**Cer 18:1;O2/23:1**

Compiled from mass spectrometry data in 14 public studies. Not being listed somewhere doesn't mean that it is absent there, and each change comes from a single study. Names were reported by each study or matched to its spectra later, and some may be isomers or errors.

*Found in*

  blood plasma (Homo sapiens)	3 studies
  skeletal muscle (Danio rerio)	1 study
  RCC4 cells (Homo sapiens)	1 study
  cecum (Mus musculus)	1 study
  cecum (Mus musculus with Bacteroides thetaiotaomicron)	1 study
  mPDAC1 cells (Mus musculus)	1 study
  pancreatic cancer cells (Mus musculus)	1 study
  cerebral cortex (Mus musculus)	1 study
  CD4+ T cells (Mus musculus)	1 study
  bone marrow-derived macrophages (Mus musculus)	1 study
  brain (Mus musculus)	1 study
  blood serum (Rattus norvegicus)	1 study
  optic tectum (Xenopus laevis)	1 study

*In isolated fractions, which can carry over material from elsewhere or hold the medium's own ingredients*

  SK-MEL-28 cells, extracellular vesicles (Homo sapiens)	1 study

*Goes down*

  LPS plus IFNγ vs untreated — bone marrow-derived macrophages from mice — 2.3-fold (n=4)
  lipid-depleted vs lipid-replete serum, in RPMI — KrasG12D; Trp53-null mouse pancreatic ductal adenocarcinoma cells (mPDAC1) cultured in RPMI-1640 — 3.3-fold (n=3)
  lipid-depleted vs lipid-replete serum, in TIFM — KrasG12D; Trp53-null mouse pancreatic ductal adenocarcinoma cells (mPDAC1) cultured in TIFM — 1.7-fold (n=3)